**Homo sapiens SID1 transmembrane family member 2 (SIDT2)**

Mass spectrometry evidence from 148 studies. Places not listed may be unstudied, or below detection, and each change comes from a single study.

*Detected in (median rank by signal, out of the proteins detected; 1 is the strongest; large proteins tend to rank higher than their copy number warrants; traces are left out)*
  DU145 cells  no. 280 of 6000 (1 study)
  OPM-2 cells  no. 570 of 8100 (1 study)
  LP-1 cells  no. 580 of 8100 (1 study)
  valve interstitial cells  no. 1300 of 7600 (1 study)
  bronchoalveolar lavage fluid  no. 1100 of 4600 (1 study)
  cardiac microtissue  no. 1100 of 3300 (1 study)
  skin tumor  no. 1600 of 6500 (1 study)
  induced hepatocytes  no. 1600 of 5900 (1 study)
  LNCaP cells  no. 2000 of 7400 (2 studies, 400 to 3600)
  hepatocyte-like cells  no. 1400 of 3300 (1 study)
  exocrine pancreas  no. 2000 of 6700 (1 study)
  pancreas  no. 1700 of 4500 (3 studies, 1100 to 3700)
  exocrine pancreas parenchyma  no. 2100 of 5900 (1 study)
  hepatic stellate cells  no. 2300 of 6400 (1 study)
  monocytes (Homo sapiens with Zika virus)  no. 1600 of 2800 (1 study)
  monocytes  no. 1600 of 2800 (1 study)
  OV231 cells  no. 2600 of 7200 (1 study)
  thoracic aorta  no. 2600 of 6800 (1 study)
  cardiac endothelial cells  no. 3000 of 8400 (1 study)
  liver endothelial cells  no. 3100 of 8400 (1 study)
  hepatic progenitor cells  no. 1900 of 3400 (1 study)
  kidney endothelial cells  no. 3100 of 8500 (1 study)
  proximal tubular epithelial cells  no. 2700 of 6400 (1 study)
  pancreatic stroma  no. 2500 of 5300 (1 study)
  dermal fibroblasts  no. 2700 of 5900 (5 studies, 1600 to 3300)
  blood outgrowth endothelial cells  no. 3200 of 8300 (1 study)
  cardiac fibroblasts  no. 2200 of 3900 (1 study)
  2-cell embryo  no. 2800 of 6100 (1 study)
  pancreatic islets  no. 2800 of 5800 (2 studies, 1300 to 4200)
  Caco-2 cells  no. 2700 of 5200 (1 study)
  iPSC-derived dopaminergic neurons  no. 3500 of 8800 (1 study)
  jejunal enterocytes  no. 3000 of 6200 (1 study)
  aortic endothelial cells  no. 3500 of 8600 (1 study)
  osteoblasts  no. 3200 of 7100 (1 study)
  skull  no. 2200 of 3300 (1 study)
  lung endothelial cells  no. 3600 of 8500 (1 study)
  monocyte-derived macrophages  no. 3000 of 5700 (4 studies, 1300 to 3300)
  MV4-11 cells  no. 3600 of 8100 (2 studies, 2800 to 4500)
  carotid atherosclerotic plaque  no. 2700 of 4400 (1 study)
  iPSC-derived astrocytes  no. 3400 of 6800 (2 studies, 2700 to 4100)
  iPSC-derived macrophages  no. 3500 of 7200 (2 studies, 3300 to 3700)
  germinal vesicle oocytes  no. 3200 of 6000 (1 study)
  granulosa cells  no. 3100 of 5700 (1 study)
  HepG2 cells  no. 3800 of 8500 (3 studies, 2800 to 6100)
  articular chondrocytes  no. 3600 of 7200 (1 study)
  brain endothelial cells  no. 3900 of 8500 (1 study)
  T47D cells  no. 3600 of 6900 (1 study)
  placenta barrier model  no. 3800 of 7000 (1 study)
  N/TERT-1 keratinocytes  no. 3800 of 6900 (1 study)
  astrocytes  no. 3500 of 5600 (1 study)
  iPSC-derived retinal pigment epithelium  no. 4100 of 7600 (1 study)
  bone marrow mesenchymal stromal cells  no. 3300 of 4800 (2 studies, 2700 to 3900)
  MOLM-13 cells  no. 3900 of 6600 (2 studies, 2100 to 5700)
  astrocytes (Homo sapiens with Human immunodeficiency virus 1 with Severe acute respiratory syndrome coronavirus 2)  no. 3600 of 5600 (1 study)
  dentate gyrus  no. 3400 of 4900 (1 study)
  synovial membrane  no. 4100 of 7000 (1 study)
  jejunal mucosa  no. 3900 of 6400 (1 study)
  astrocytes (Homo sapiens with Severe acute respiratory syndrome coronavirus 2)  no. 3700 of 5600 (1 study)
  TT cells  no. 4400 of 8100 (1 study)
  MCF7 cells  no. 4200 of 7400 (2 studies, 3900 to 4600)
  liver spheroids  no. 3800 of 5900 (1 study)
  HUVEC  no. 4700 of 8900 (2 studies, 3400 to 6100)
  Hs 578T cells  no. 3800 of 5800 (1 study)
  retinal pigment epithelium  no. 4300 of 7100 (1 study)
  organotypic epidermis  no. 4300 of 6700 (1 study)
  PC-3 cells  no. 5000 of 9000 (1 study)
  colon organoids  no. 4500 of 6800 (1 study)
  kidney tubular epithelial cells  no. 5200 of 9200 (1 study)
  iPSC-derived neurons  no. 4700 of 7600 (2 studies, 3800 to 5600)
  microglia  no. 4700 of 7200 (1 study)
  skin organoid epidermis  no. 4700 of 7100 (1 study)
  MDA-MB-231 cells  no. 5400 of 9300 (3 studies, 4800 to 6300)
  pericytes (Homo sapiens with Human immunodeficiency virus 1 with Severe acute respiratory syndrome coronavirus 2)  no. 4500 of 6500 (1 study)
  ovarian tumor  no. 5400 of 8900 (1 study)
  HFFF-TERT fibroblasts (Homo sapiens with human cytomegalovirus)  no. 4800 of 7300 (1 study)
  cancer cell lines  no. 4900 of 7300 (1 study)
  IMR-90 cells  no. 5000 of 7500 (1 study)
  CD4+ T cells  no. 5100 of 7700 (1 study)
  HT-29 cells  no. 5700 of 9400 (2 studies)
  melanoma  no. 5100 of 7300 (1 study)
  Ewing sarcoma cells  no. 5100 of 7300 (1 study)
  lentoid bodies  no. 5600 of 8700 (1 study)
  PANC-1 cells  no. 5600 of 8600 (1 study)
  HMy2.C1R cells  no. 5300 of 7700 (1 study)
  lung  no. 5800 of 8800 (3 studies, 3900 to 6000)
  ARPE-19 cells  no. 5800 of 8300 (1 study)
  Huh7 cells  no. 6700 of 11000 (1 study)
  prefrontal cortex  no. 6000 of 8500 (1 study)
  U2OS cells  no. 6200 of 9300 (2 studies, 5900 to 6600)
  colorectal tumor  no. 6500 of 10000 (1 study)
  NCI-H660 cells  no. 6500 of 9500 (1 study)

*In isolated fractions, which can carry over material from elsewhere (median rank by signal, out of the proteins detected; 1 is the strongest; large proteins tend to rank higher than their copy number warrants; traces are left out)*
  A549 cells, late endosomes (Homo sapiens with Influenza A virus)  no. 1000 of 7200 (1 study)
  HEK293T cells, lysosomes  no. 660 of 2700 (1 study)
  engineered vascular tissue, soluble extract  no. 1900 of 8100 (1 study)

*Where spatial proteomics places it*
  plasma membrane  U2OS cells, SGBS preadipocytes
  endoplasmic reticulum (UniProt gives lysosome and cell membrane)  SGBS adipocytes
  lysosome  iNeurons

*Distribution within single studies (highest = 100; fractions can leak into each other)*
  SK-BR-3 cells 100, HCC1569 cells 83, LCC2 cells 64, MCF7 cells 63, down to HCC1954 cells 45
  T47D cells 100, HCC1419 cells 71, MDA-MB-157 cells 66, MCF7 cells 32, down to SUM149PT cells 21
  SUM185PE cells 100, MDA-MB-231 cells 79, HCC2157 cells 63, BT-549 cells 61, down to MDA-MB-468 cells 44
  hepatic stellate cells 100, Kupffer cells 88, hepatocytes 41, liver sinusoidal endothelial cells 10
  Kasumi-10 cells 100, ALL-PO cells 85, COG-LL-394h cells 83, TALL-104 cells 66, down to HPB-ALL cells 12
  TT cells 100, COR-L24 cells 31, KYSE-270 cells 2, SU.86.86 cells 1

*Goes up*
  human 1BR3-hTERT immortalized fibroblasts | 6 Gy irradiation (48 h) vs untreated, in PBRM1 knockout cells | 2.7x (n=2)
  human A431 epidermoid carcinoma cells | gefitinib (48 h) vs untreated, both with control siRNA | 1.3x (n=3)
  human ASC/TERT1 adipose-derived mesenchymal stem cells carrying an empty vector | osteogenic induction for 14 days vs growth medium (day 0), mock control cells | 4.1x (n=3)
  human ASC/TERT1 adipose-derived mesenchymal stem cells carrying a control shRNA vector | osteogenic induction for 14 days vs growth medium (day 0), control shRNA cells | 3.7x (n=3)
  human bone marrow-derived mesenchymal stromal cells expanded in culture | adipogenic differentiation (14 days) vs undifferentiated | 2x (n=5)
  cultured human brain endothelial cells | interferon gamma vs untreated | 1.6x (n=3)
  differentiated epithelial cells of human colon organoids grown in vitro vs stem cells of human colon organoids grown in vitro | differentiated cells vs stem cells | 1.7x (n=3)
  normal human dermal fibroblasts cultured in vitro | conversion into adipocyte-like cells vs non-converted fibroblasts | 2x (n=6)
  embryoid bodies differentiated from human hi12 iPSCs vs human hi12 induced pluripotent stem cells | embryoid bodies vs iPSCs | 1.9x (n=3)
  human EW-7 Ewing sarcoma cells with doxycycline-inducible EWSR1-FLI1 shRNA | doxycycline-induced EWSR1-FLI1 knockdown vs untreated | 2.6x (n=3)
  human HCC827 lung adenocarcinoma cells | gefitinib-resistant HCC827/GR vs parental HCC827 | 4x (n=3)
  human HCCLM3 hepatocellular carcinoma cells | TGFB1 (10 ng/mL, 48 h) vs untreated | 1.6x (n=3)
  human HEK293 wild-type cells | hypoxia (1% O2, 1 week) vs normoxia (21% O2) | 1.5x (n=3)
  CD34-positive hematopoietic stem cells from mobilized peripheral blood of healthy donors, expanded in vitro | 14 days on 2D polystyrene vs day 0 | 1.9x (n=4)
  CD34-positive hematopoietic stem cells from mobilized peripheral blood of healthy donors, expanded in vitro | 14 days on 3D PDMS scaffolds vs day 0 | 2.3x (n=4)
  human HFFF-TERT fibroblasts, cell-surface glycoprotein enrichment | vaccinia virus infection (18 h) vs mock | 1.9x (n=2)
  human HL-60 acute myeloid leukemia cells | venetoclax-azacitidine resistant subline vs parental | 2x (n=4)
  human Hs578T breast cancer cells | CD44 siRNA knockdown vs control | 1.4x (n=3)
  human HT29 colorectal cancer cells | PHD2 and GSTP1 double knockout vs control | 2x (n=3)
  cultured human umbilical vein endothelial cells | interferon gamma vs untreated | 1.6x (n=3)
  NP-40-soluble fraction of human IMR90 lung fibroblasts | replicative senescent vs proliferative, both ATP-supplemented | 1.6x (n=4)
  induced hepatocytes differentiated from human iPSCs in culture vs human induced pluripotent stem cells | induced hepatocytes vs iPSCs, both control | 13x (n=5)
  human hiPSC-derived Ngn2-induced neurons vs human hiPSCs | Ngn2-induced neurons (18 days) vs hiPSCs | 3.9x (n=2)
  H9 human embryonic stem cells differentiating into induced neurons by NGN2 induction | day 2 vs day 0 of neuronal differentiation | 1.4x (n=2)
  H9 human embryonic stem cells differentiating into induced neurons by NGN2 induction | day 4 vs day 0 of neuronal differentiation | 1.7x (n=2)
  H9 human embryonic stem cells differentiating into induced neurons by NGN2 induction | day 6 vs day 0 of neuronal differentiation | 1.7x (n=2)
  H9 human embryonic stem cells differentiating into induced neurons by NGN2 induction | day 8 vs day 0 of neuronal differentiation | 1.3x (n=2); this study has 2 more such comparisons
  human induced pluripotent stem cells differentiated into keratinocytes in culture | day 17 of differentiation vs day 0 | 1.9x (n=5)
  human Ff-I01 iPSCs differentiated into hepatocyte-like cells in 2D culture | day 7 of differentiation vs day 0 iPSCs | 1.5x (n=3)
  human Ff-I01 iPSCs differentiated into hepatocyte-like cells in 2D culture | day 9 of differentiation vs day 0 iPSCs | 2.8x (n=3)
  human Ff-I01 iPSCs differentiated into hepatocyte-like cells in 2D culture | day 11 of differentiation vs day 0 iPSCs | 5.4x (n=3)
  human Ff-I01 iPSCs differentiated into hepatocyte-like cells in 2D culture | day 13 of differentiation vs day 0 iPSCs | 12x (n=3); this study has 2 more such comparisons
  lysosomes isolated by Lyso-IP from human K562 CRISPRi cells (total lysosomal extract) | MYLIP knockdown vs non-targeting control | 1.4x (n=3)
  immortalized human KM155C25 skeletal muscle satellite cells | differentiation day 4 (96 h) vs proliferating myoblasts (day -1) | 1.3x (n=3)
  human LNCaP prostate cancer cells vs human RWPE-1 benign prostate epithelial cells | LNCaP prostate cancer cells vs benign RWPE-1 cells, both in MEM | 1.7x (n=3)
  human LNCaP cells grown in charcoal-stripped serum medium | 10 nM R1881 vs ethanol vehicle | 3.3x (n=3)
  human MCF7 breast cancer cells | long-term estrogen-deprived (LTED) cells in their own estrogen-free medium vs parental cells in normal medium | 2.8x (n=3)
  human MCF7 breast cancer cells | long-term estrogen deprivation vs parental regular medium | 2.1x (n=3)
  human MDA-MB-231 triple-negative breast cancer cells | cisplatin-resistant vs cisplatin-sensitive | 1.8x (n=3)
  human MDA-MB-231 breast cancer cells | palbociclib (7 days) vs DMSO, in serum-containing medium | 1.5x (n=2)
  human MDA-MB-231 breast cancer cells | palbociclib (7 days) vs DMSO, serum-free medium for the last 24 h | 1.5x (n=3)
  human MM.1S multiple myeloma cells | palbociclib (24 h) vs DMSO | 1.4x (n=2)
  human OCI-Ly18 diffuse large B cell lymphoma cells | DOT1L inhibitor plus EZH2 inhibitor vs DMSO | quantified only in Combination (n=4)
  human OV81.2 ovarian cancer cells | wheldone (1 µM, 24 h) vs DMSO | 2.3x (n=3)
  human PANC-1 pancreatic cancer cells | PRLX-93936 (500 nM, 10 h) vs DMSO | 1.6x (n=3)
  human PANC-1 pancreatic cancer cells | RMC-7977 (168 h) vs DMSO | 3x (n=3)
  human pancreatic ductal adenocarcinoma cells | sotorasib (3 days) vs DMSO | 1.6x (n=3)
  human PC3 prostate cancer cells vs human RWPE-1 benign prostate epithelial cells | PC3 prostate cancer cells vs benign RWPE-1 cells, both in MEM | 2.5x (n=3)
  patient-derived organoids from metastatic prostate cancer (line B110L) | olaparib plus abiraterone (24 h) vs untreated | 1.8x (n=2)
  human ReNcell neural stem cells differentiated into neurons | day 3 vs day 0 of neuronal induction, 2D culture | 2.4x (n=2)
  human ReNcell neural stem cells differentiated into neurons | day 8 vs day 0 of neuronal induction, 2D culture | 2.2x (n=2)
  human ReNcell neural stem cells differentiated into neurons | day 18 vs day 0 of neuronal induction, 2D culture | 1.8x (n=2)
  human SH-SY5Y neuroblastoma cells | differentiation for 10 days vs undifferentiated, wild type | 1.9x (n=3)
  skin tape strips from adults with moderate-to-severe atopic dermatitis, abrocitinib arm | abrocitinib 4 weeks vs before treatment, lesional skin | 2x (n=11)
  human SW1222 colorectal cancer cells | hypoxia vs normoxia, both at pH 6.4 | 1.9x (n=3)
  human naive pluripotent stem cells differentiated in 2D culture toward trophectoderm | 2% DMSO vs N2B27 medium without DMSO | 2.1x

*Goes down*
  hepatic progenitor cells (day 9 of differentiation) derived from human embryonic stem cells | HNF4A DNA-binding domain deletion vs wild type, at day 9 | quantified only in Day 9 WT (n=4)
  immature hepatocytes (day 16 of differentiation) derived from human embryonic stem cells | HNF4A DNA-binding domain deletion vs wild type, at day 16 | 6.4x (n=4)
  human HFF-1 foreskin fibroblasts | HCMV infection (72 h) vs mock, in wild-type cells | 2.2x (n=4)
  human HFF-1 foreskin fibroblasts | HCMV infection (72 h) vs mock, in ZAP knockout cells | 2.9x (n=4)
  human induced pluripotent stem cells 201B7 vs human dermal fibroblasts HDF1388 in culture | iPSC 201B7 vs parental dermal fibroblasts | 10x (n=3)
  lysosomes isolated by Lyso-IP from human K562 CRISPRi cells (total lysosomal extract) | ATP6V1E1 knockdown vs non-targeting control | 1.6x (n=3)
  human KGN granulosa tumor cells | PUM2 siRNA vs non-targeting siRNA | 1.5x (n=3)
  lung tissue of non-small cell lung cancer patients | lung tumor vs normal tumor-adjacent tissue | 1.6x (n=25)
  early-stage non-small cell lung cancer tumours | large cell neuroendocrine carcinoma vs adenocarcinoma | 1.4x (n=10)
  human MCF7 breast cancer cells | tamoxifen-resistant (TAMR) vs parental, both serum-starved and unstimulated | 1.6x (n=3)
  monocyte-derived myeloid cells from healthy human blood donors | CAF-induced MDSC vs immature dendritic cells | 2.6x (n=3)
  human NCI-H1944 lung adenocarcinoma cells | IFN-γ (24 h) vs no IFN-γ, both with negative control siRNA | 1.4x (n=3)
  human NCI-H1944 lung adenocarcinoma cells | IFN-γ (48 h) vs no IFN-γ, both with negative control siRNA | 1.6x (n=3)
  human NCI-H1944 lung adenocarcinoma cells | IFN-γ (24 h) vs no IFN-γ, both with PTP4A1 siRNA | 1.6x (n=3)
  human NCI-H1944 lung adenocarcinoma cells | IFN-γ (48 h) vs no IFN-γ, both with PTP4A1 siRNA | 1.7x (n=3)
  human pancreatic ductal adenocarcinoma cells | sotorasib plus JWJ-01-306 vs sotorasib alone (3 days) | 1.7x (n=3)
  human pancreatic ductal adenocarcinoma cells | sotorasib plus JWJ-01-306 vs sotorasib alone (5 days) | 1.9x (n=3)
  human induced pluripotent stem cell-derived retinal pigment epithelium monolayers | 48 h after enzymatic dissociation vs undissociated monolayer | 1.4x (n=3)
  in vitro differentiated human SGBS adipocytes | rosiglitazone vs DMSO (4 days) | 1.7x (n=4)
  in vitro differentiated human SGBS adipocytes | 10 µM TBBPA vs DMSO (4 days) | 2.4x (n=4)
  in vitro differentiated human SGBS adipocytes | 10 µM TBBPS vs DMSO (4 days) | 1.7x (n=4)
  in vitro differentiated human SGBS adipocytes | 10 µM TCBPA vs DMSO (4 days) | 2.1x (n=4); this study has 5 more such comparisons

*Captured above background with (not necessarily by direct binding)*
  acyl-biotin exchange pull-downs from human HEK293T cells | with hydroxylamine vs without hydroxylamine | 7.1x (n=2)
  streptavidin pull-downs of APEX2-biotinylated proteins from human HEK293T cells | endosome APEX2 (2xFYVE) vs cytosolic APEX2 (NES) | 18x (n=3)
  streptavidin pull-downs of APEX2-biotinylated proteins from human HEK293T cells | lysosomal APEX2 (LAMP1) vs cytosolic APEX2 (NES) | 50x (n=3)
  streptavidin pull-downs of APEX2-biotinylated proteins from human HEK293T cells | late endosome/lysosome APEX2 (LAMTOR1) vs cytosolic APEX2 (NES) | 41x (n=3)
  anti-galectin-9 immunoprecipitates from human monocyte-derived dendritic cells vs anti-IgG isotype control immunoprecipitates from human monocyte-derived dendritic cells | galectin-9 IP vs isotype IgG IP | quantified only in Gal9 IP (n=3)
  APEX2 proximity-labelling streptavidin pull-downs from human U2OS Flp-In T-REx cells expressing mitochondria-anchored FRB-FIS1 | APEX2-ULK1-K46I vs APEX2 alone, both tethered to mitochondria | 2.9x (n=3)

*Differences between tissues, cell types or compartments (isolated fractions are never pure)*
  Homo sapiens A549 cells | late vs early endosomes, infected without amphotericin B | 3.8x higher (n=3)
  Homo sapiens | liver sinusoidal endothelial cells vs hepatocytes | 4x lower (n=3)
  extracellular vesicles from human MDA-MB-231 breast cancer cells | MoVes vs small EVs | 1.6x higher (n=3)
  Homo sapiens | islets vs exocrine tissue, non-pregnant | 2.9x lower (n=6)

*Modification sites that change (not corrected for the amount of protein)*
  K426 ubiquitylation (GlyGly on lysine) (Q8NBJ9): left atrial appendage tissue of patients undergoing cardiac valve surgery | atrial fibrillation vs sinus rhythm | 1.9x higher (n=3)
  S389 phosphorylation (Q8NBJ9): human pancreatic ductal adenocarcinoma cells | copanlisib (24 h) vs vehicle control (24 h) | 2.5x higher (n=3)
  S389 phosphorylation (Q8NBJ9): human pancreatic ductal adenocarcinoma cells | copanlisib plus subasumstat (24 h) vs vehicle control (24 h) | 2.8x higher (n=3)